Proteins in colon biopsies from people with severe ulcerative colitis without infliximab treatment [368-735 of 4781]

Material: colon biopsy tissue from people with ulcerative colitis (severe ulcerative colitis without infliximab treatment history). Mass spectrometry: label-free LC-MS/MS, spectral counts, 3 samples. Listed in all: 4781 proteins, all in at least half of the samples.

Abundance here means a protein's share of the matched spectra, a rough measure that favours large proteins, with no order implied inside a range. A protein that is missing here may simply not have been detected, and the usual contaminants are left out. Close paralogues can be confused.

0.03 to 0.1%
Alpha-1B-glycoprotein (A1BG); Alanine--tRNA ligase, cytoplasmic (AARS1); 3-ketoacyl-CoA thiolase, mitochondrial (ACAA2); Very long-chain specific acyl-CoA dehydrogenase, mitochondrial (ACADVL); Acetyl-CoA acetyltransferase, mitochondrial (ACAT1); Lysosomal acid phosphatase (ACP2); Long-chain-fatty-acid--CoA ligase 1 (ACSL1); Adhesion G protein-coupled receptor E5 (ADGRE5); All-trans-retinol dehydrogenase [NAD(+)] ADH1B (ADH1B); Alcohol dehydrogenase class-3 (ADH5); Adenosine kinase (ADK); Adenylosuccinate synthetase isozyme 2 (ADSS2); Afamin (AFM).
Glycogen debranching enzyme (AGL); Aminoacyl tRNA synthase complex-interacting multifunctional protein 1 (AIMP1); Adenylate kinase isoenzyme 1 (AK1); GTP:AMP phosphotransferase AK3, mitochondrial (AK3); A-kinase anchor protein 12 (AKAP12); Aldo-keto reductase family 1 member B1 (AKR1B1); Aflatoxin B1 aldehyde reductase member 2 (AKR7A2); Delta-aminolevulinic acid dehydratase (ALAD); Aldehyde dehydrogenase, mitochondrial (ALDH2); Methylmalonate-semialdehyde/malonate-semialdehyde dehydrogenase [acylating], mitochondrial (ALDH6A1); Fructose-bisphosphate aldolase C (ALDOC); Protein AMBP (AMBP); Pancreatic alpha-amylase (AMY2A).
Ankyrin-1 (ANK1); Acidic leucine-rich nuclear phosphoprotein 32 family member A (ANP32A); Annexin A7 (ANXA7); AP-1 complex subunit beta-1 (AP1B1); AP-2 complex subunit alpha-1 (AP2A1); Apolipoprotein A-IV (APOA4); Apolipoprotein B receptor (APOBR); Coatomer subunit delta (ARCN1); Rho GTPase-activating protein 1 (ARHGAP1); Rho GTPase-activating protein 25 (ARHGAP25); Rho GDP-dissociation inhibitor 1 (ARHGDIA); Rho GDP-dissociation inhibitor 2 (ARHGDIB); Rho guanine nucleotide exchange factor 1 (ARHGEF1).
Rho guanine nucleotide exchange factor 2 (ARHGEF2); Actin-related protein 2/3 complex subunit 1B (ARPC1B); Actin-related protein 2/3 complex subunit 2 (ARPC2); Acid ceramidase (ASAH1); Argininosuccinate lyase (ASL); Sarcoplasmic/endoplasmic reticulum calcium ATPase 2 (ATP2A2); Plasma membrane calcium-transporting ATPase 4 (ATP2B4); ATP synthase peripheral stalk subunit d, mitochondrial (ATP5PD); V-type proton ATPase catalytic subunit A (ATP6V1A); Ataxin-2-like protein (ATXN2L); BAG family molecular chaperone regulator 3 (BAG3); Large proline-rich protein BAG6 (BAG6); Brain acid soluble protein 1 (BASP1).
Breast carcinoma-amplified sequence 1 (BCAS1); Biglycan (BGN); Flavin reductase (NADPH) (BLVRB); 3'(2'),5'-bisphosphate nucleotidase 1 (BPNT1); Complement C1r subcomponent (C1R); Complement C1s subcomponent (C1S); Complement C5 (C5); Complement component C9 (C9); Macrophage-capping protein (CAPG); F-actin-capping protein subunit alpha-1 (CAPZA1); F-actin-capping protein subunit alpha-2 (CAPZA2); Caspase-1 (CASP1); Caveolae-associated protein 3 (CAVIN3).
T-complex protein 1 subunit delta (CCT4); T-complex protein 1 subunit zeta (CCT6A); ADP-ribosyl cyclase/cyclic ADP-ribose hydrolase 1 (CD38); Protein CDV3 homolog (CDV3); Cingulin (CGN); Creatine kinase B-type (CKB); Chloride intracellular channel protein 1 (CLIC1); Chloride intracellular channel protein 4 (CLIC4); CAP-Gly domain-containing linker protein 1 (CLIP1); Calponin-1 (CNN1); Calponin-2 (CNN2); Collagen alpha-1(XVIII) chain (COL18A1); Collagen alpha-2(I) chain (COL1A2).
Collagen alpha-1(III) chain (COL3A1); Collagen alpha-1(VII) chain (COL7A1); Coatomer subunit beta (COPB1); COP9 signalosome complex subunit 4 (COPS4); Coronin-1B (CORO1B); Coronin-1C (CORO1C); Coronin-7 (CORO7); Copine-3 (CPNE3); Carnitine O-palmitoyltransferase 2, mitochondrial (CPT2); Probable serine carboxypeptidase CPVL (CPVL); Complement receptor type 1 (CR1); Crk-like protein (CRKL); Cold shock domain-containing protein E1 (CSDE1).
Exportin-2 (CSE1L); Cystatin-B (CSTB); Catenin beta-1 (CTNNB1); Cathepsin S (CTSS); NADPH oxidase 2 (CYBB); Cytoplasmic FMR1-interacting protein 1 (CYFIP1); Aspartate--tRNA ligase, cytoplasmic (DARS1); Acyl-CoA-binding protein (DBI); Drebrin-like protein (DBNL); Dynactin subunit 1 (DCTN1); Dynactin subunit 2 (DCTN2); ATP-dependent RNA helicase DDX1 (DDX1); ATP-dependent RNA helicase DDX3X (DDX3X).
Probable ATP-dependent RNA helicase DDX5 (DDX5); 2,4-dienoyl-CoA reductase [(3E)-enoyl-CoA-producing], mitochondrial (DECR1); Protein diaphanous homolog 1 (DIAPH1); Dihydrolipoyllysine-residue acetyltransferase component of pyruvate dehydrogenase complex, mitochondrial (DLAT); DnaJ homolog subfamily B member 11 (DNAJB11); DnaJ homolog subfamily C member 13 (DNAJC13); Dynamin-1-like protein (DNM1L); Dedicator of cytokinesis protein 2 (DOCK2); Dipeptidyl peptidase 3 (DPP3); Dihydropyrimidinase-related protein 3 (DPYSL3); Desmoglein-2 (DSG2); Cytoplasmic dynein 1 intermediate chain 2 (DYNC1I2); Extracellular matrix protein 1 (ECM1).
Elongation factor 1-delta (EEF1D); Elongation factor 1-gamma (EEF1G); EF-hand domain-containing protein D2 (EFHD2); EH domain-containing protein 2 (EHD2); Eukaryotic translation initiation factor 3 subunit I (EIF3I); Eukaryotic translation initiation factor 4 gamma 1 (EIF4G1); Band 4.1-like protein 2 (EPB41L2); Band 4.1-like protein 3 (EPB41L3); Epidermal growth factor receptor substrate 15 (EPS15); Epidermal growth factor receptor substrate 15-like 1 (EPS15L1); ERO1-like protein alpha (ERO1A); Endoplasmic reticulum resident protein 44 (ERP44); Electron transfer flavoprotein subunit beta (ETFB).
Persulfide dioxygenase ETHE1, mitochondrial (ETHE1); Coagulation factor XIII A chain (F13A1); Fatty acid-binding protein, liver (FABP1); Fatty acid-binding protein 5 (FABP5); Constitutive coactivator of PPAR-gamma-like protein 1 (FAM120A); NADPH:adrenodoxin oxidoreductase, mitochondrial (FDXR); Fermitin family homolog 3 (FERMT3); Fumarate hydratase, mitochondrial (FH); FK506-binding protein 15 (FKBP15); Peptidyl-prolyl cis-trans isomerase FKBP1A (FKBP1A); Peptidyl-prolyl cis-trans isomerase FKBP3 (FKBP3); Peptidyl-prolyl cis-trans isomerase FKBP4 (FKBP4); Peptidyl-prolyl cis-trans isomerase FKBP9 (FKBP9).
Protein flightless-1 homolog (FLII); Flotillin-1 (FLOT1); Flotillin-2 (FLOT2); Formin-like protein 1 (FMNL1); Fascin (FSCN1); Ferritin heavy chain (FTH1); Ferritin light chain (FTL); Far upstream element-binding protein 3 (FUBP3); RNA-binding protein FUS (FUS); Lysosomal alpha-glucosidase (GAA); Galactokinase (GALK1); Galactose mutarotase (GALM); Glycine--tRNA ligase (GARS1).
Trifunctional purine biosynthetic protein adenosine-3 (GART); Glutamine amidotransferase-like class 1 domain-containing protein 3, mitochondrial (GATD3); Guanylate-binding protein 1 (GBP1); Grancalcin (GCA); Stalled ribosome sensor GCN1 (GCN1); Lactoylglutathione lyase (GLO1); Glyoxalase domain-containing protein 4 (GLOD4); GDP-mannose 4,6 dehydratase (GMDS); Mannose-1-phosphate guanylyltransferase regulatory subunit alpha (GMPPA); GMP synthase [glutamine-hydrolyzing] (GMPS); Guanine nucleotide-binding protein G(I)/G(S)/G(T) subunit beta-1 (GNB1); N-acetylglucosamine-6-sulfatase (GNS); Aspartate aminotransferase, cytoplasmic (GOT1).
Glutathione peroxidase 2 (GPX2); Growth factor receptor-bound protein 2 (GRB2); Progranulin (GRN); Eukaryotic peptide chain release factor GTP-binding subunit ERF3A (GSPT1); Glutathione reductase, mitochondrial (GSR); Glutathione synthetase (GSS); Histone H1.4 (H1-4); Hydroxyacyl-coenzyme A dehydrogenase, mitochondrial (HADH); Histidine--tRNA ligase, cytoplasmic (HARS1); Host cell factor 1 (HCFC1); Hematopoietic lineage cell-specific protein (HCLS1); Hepatoma-derived growth factor (HDGF); Beta-hexosaminidase subunit alpha (HEXA).
Beta-hexosaminidase subunit beta (HEXB); Adenosine 5'-monophosphoramidase HINT1 (HINT1); Hexokinase-1 (HK1); Hexokinase-3 (HK3); HLA class I histocompatibility antigen, A alpha chain (HLA-A); High mobility group protein B1 (HMGB1); Heterogeneous nuclear ribonucleoprotein A3 (HNRNPA3); Heterogeneous nuclear ribonucleoprotein U-like protein 1 (HNRNPUL1); Heterogeneous nuclear ribonucleoprotein U-like protein 2 (HNRNPUL2); Peroxisomal multifunctional enzyme type 2 (HSD17B4); Isoleucine--tRNA ligase, cytoplasmic (IARS1); Isocitrate dehydrogenase [NAD] subunit alpha, mitochondrial (IDH3A); MICOS complex subunit MIC60 (IMMT).
Importin-5 (IPO5); Integrin alpha-1 (ITGA1); Integrin alpha-V (ITGAV); Inter-alpha-trypsin inhibitor heavy chain H2 (ITIH2); Kinesin light chain 4 (KLC4); Kininogen-1 (KNG1); Neutrophil gelatinase-associated lipocalin (LCN2); Lymphocyte cytosolic protein 2 (LCP2); L-lactate dehydrogenase B chain (LDHB); Galectin-3-binding protein (LGALS3BP); Galectin-4 (LGALS4); Protein ERGIC-53 (LMAN1); Vesicular integral-membrane protein VIP36 (LMAN2).
Lamin-B2 (LMNB2); Leucine-rich PPR motif-containing protein, mitochondrial (LRPPRC); Leucine-rich repeat flightless-interacting protein 1 (LRRFIP1); Lysozyme C (LYZ); Microtubule-actin cross-linking factor 1, isoforms 1/2/3/4/5 (MACF1); Lysosomal alpha-mannosidase (MAN2B1); Mesencephalic astrocyte-derived neurotrophic factor (MANF); Dual specificity mitogen-activated protein kinase kinase 2 (MAP2K2); Matrin-3 (MATR3); Maltase-glucoamylase (MGAM); 72 kDa type IV collagenase (MMP2); Myeloid cell nuclear differentiation antigen (MNDA); 3-mercaptopyruvate sulfurtransferase (MPST).
C-type mannose receptor 2 (MRC2); Mucin-5B (MUC5B); Myosin light chain kinase, smooth muscle (MYLK); Unconventional myosin-Ic (MYO1C); Unconventional myosin-If (MYO1F); N-acetyl-D-glucosamine kinase (NAGK); NADH-ubiquinone oxidoreductase 75 kDa subunit, mitochondrial (NDUFS1); Nestin (NES); Na(+)/H(+) exchange regulatory cofactor NHE-RF1 (NHERF1); Non-POU domain-containing octamer-binding protein (NONO); Nucleophosmin (NPM1); NSFL1 cofactor p47 (NSFL1C); Nuclear mitotic apparatus protein 1 (NUMA1).
Obg-like ATPase 1 (OLA1); Alpha-1-acid glycoprotein 1 (ORM1); Prolyl 3-hydroxylase 1 (P3H1); Platelet-activating factor acetylhydrolase IB subunit beta (PAFAH1B1); Parkinson disease protein 7 (PARK7); Poly [ADP-ribose] polymerase 1 (PARP1); Phosphoenolpyruvate carboxykinase [GTP], mitochondrial (PCK2); Protein-L-isoaspartate(D-aspartate) O-methyltransferase (PCMT1); Pyridoxal-dependent decarboxylase domain-containing protein 1 (PDXDC1); Phosphatidylethanolamine-binding protein 1 (PEBP1); Platelet endothelial cell adhesion molecule (PECAM1); Xaa-Pro dipeptidase (PEPD); ATP-dependent 6-phosphofructokinase, liver type (PFKL).
6-phosphogluconolactonase (PGLS); Phosphoacetylglucosamine mutase (PGM3); D-3-phosphoglycerate dehydrogenase (PHGDH); Phosphatidylinositol transfer protein beta isoform (PITPNB); 1-phosphatidylinositol 4,5-bisphosphate phosphodiesterase gamma-2 (PLCG2); 5'-3' exonuclease PLD3 (PLD3); Plastin-3 (PLS3); Plexin-B2 (PLXNB2); Serine/threonine-protein phosphatase PP1-gamma catalytic subunit (PPP1CC); Protein phosphatase 1 regulatory subunit 12A (PPP1R12A); Protein phosphatase 1 regulatory subunit 7 (PPP1R7); Serine/threonine-protein phosphatase 2A 65 kDa regulatory subunit A alpha isoform (PPP2R1A); Peroxiredoxin-4 (PRDX4).
Peroxiredoxin-5, mitochondrial (PRDX5); Prolargin (PRELP); Prolyl endopeptidase (PREP); Protein PRRC2C (PRRC2C); Proteasome subunit alpha type-3 (PSMA3); Proteasome subunit alpha type-5 (PSMA5); Proteasome subunit alpha type-6 (PSMA6); Proteasome subunit beta type-8 (PSMB8); Proteasome subunit beta type-9 (PSMB9); 26S proteasome regulatory subunit 4 (PSMC1); 26S proteasome regulatory subunit 7 (PSMC2); 26S proteasome regulatory subunit 8 (PSMC5); 26S proteasome regulatory subunit 10B (PSMC6).
26S proteasome non-ATPase regulatory subunit 2 (PSMD2); Proteasome activator complex subunit 2 (PSME2); Paraspeckle component 1 (PSPC1); Polypyrimidine tract-binding protein 1 (PTBP1); Prostaglandin F2 receptor negative regulator (PTGFRN); Inactive tyrosine-protein kinase 7 (PTK7); Peroxidasin homolog (PXDN); Glutamine--tRNA ligase (QARS1); Ras-related protein Rab-11B (RAB11B); Ras-related protein Rab-1A (RAB1A); Ras-related protein Rab-7a (RAB7A); UV excision repair protein RAD23 homolog B (RAD23B); E3 SUMO-protein ligase RanBP2 (RANBP2).
Arginine--tRNA ligase, cytoplasmic (RARS1); Histone-binding protein RBBP7 (RBBP7); RNA-binding protein 14 (RBM14); RNA-binding motif protein, X chromosome (RBMX); Transforming protein RhoA (RHOA); Ribonuclease inhibitor (RNH1); Large ribosomal subunit protein uL4 (RPL4); Large ribosomal subunit protein eL8 (RPL7A); Small ribosomal subunit protein eS19 (RPS19); Ubiquitin-ribosomal protein eS31 fusion protein (RPS27A); Small ribosomal subunit protein eS1 (RPS3A); Small ribosomal subunit protein uS2 (RPSA); RuvB-like 1 (RUVBL1).
Stromal cell-derived factor 2-like protein 1 (SDF2L1); Succinate dehydrogenase [ubiquinone] flavoprotein subunit, mitochondrial (SDHA); Succinate dehydrogenase [ubiquinone] iron-sulfur subunit, mitochondrial (SDHB); Protein transport protein Sec24C (SEC24C); Protein transport protein Sec24D (SEC24D); Septin-11 (SEPTIN11); Septin-7 (SEPTIN7); SERPINE1 mRNA-binding protein 1 (SERBP1); Alpha-1-antichymotrypsin (SERPINA3); Serpin B6 (SERPINB6); Serpin B9 (SERPINB9); Splicing factor 3A subunit 1 (SF3A1); 14-3-3 protein sigma (SFN).
Adapter SH3BGRL (SH3BGRL); SH3 domain-binding protein 1 (SH3BP1); Serine hydroxymethyltransferase, mitochondrial (SHMT2); Shootin-1 (SHTN1); Mitochondrial adenyl nucleotide antiporter SLC25A24 (SLC25A24); Band 3 anion transport protein (SLC4A1); Sorting nexin-3 (SNX3); Sorting nexin-6 (SNX6); Sorbitol dehydrogenase (SORD); Sulfide:quinone oxidoreductase, mitochondrial (SQOR); Sorcin (SRI); Spermidine synthase (SRM); Serrate RNA effector molecule homolog (SRRT).
Lupus La protein (SSB); Signal transducer and activator of transcription 3 (STAT3); Serine/threonine-protein kinase 4 (STK4); Activated RNA polymerase II transcriptional coactivator p15 (SUB1); Protein SGT1 homolog (SUGT1); Sulfotransferase 1A3 (SULT1A3); Threonine--tRNA ligase 1, cytoplasmic (TARS1); Testin (TES); Transferrin receptor protein 1 (TFRC); Thrombospondin-1 (THBS1); Tight junction protein 1 (TJP1); Tropomodulin-3 (TMOD3); Thymosin beta-4 (TMSB4X).
Translationally-controlled tumor protein (TPT1); Transcription intermediary factor 1-beta (TRIM28); Thiosulfate sulfurtransferase (TST); Thymidine phosphorylase (TYMP); Ubiquitin-like modifier-activating enzyme 6 (UBA6); E3 ubiquitin-protein ligase UBR4 (UBR4); UDP-glucose 6-dehydrogenase (UGDH); Cytochrome b-c1 complex subunit 2, mitochondrial (UQCRC2); General vesicular transport factor p115 (USO1); Ubiquitin carboxyl-terminal hydrolase 14 (USP14); Ubiquitin carboxyl-terminal hydrolase 15 (USP15); Ubiquitin carboxyl-terminal hydrolase 5 (USP5); Utrophin (UTRN).
Valine--tRNA ligase (VARS1); Versican core protein (VCAN); Non-selective voltage-gated ion channel VDAC2 (VDAC2); Villin-1 (VIL1); Intermembrane lipid transfer protein VPS13C (VPS13C); Vacuolar protein sorting-associated protein 35 (VPS35); Vacuolar protein sorting-associated protein 4B (VPS4B); Vitronectin (VTN); Tryptophan--tRNA ligase, cytoplasmic (WARS1); WAS/WASL-interacting protein family member 1 (WIPF1); Xaa-Pro aminopeptidase 1 (XPNPEP1); Exportin-1 (XPO1); X-ray repair cross-complementing protein 5 (XRCC5).
X-ray repair cross-complementing protein 6 (XRCC6); Tyrosine--tRNA ligase, cytoplasmic (YARS1); Y-box-binding protein 1 (YBX1); 14-3-3 protein theta (YWHAQ).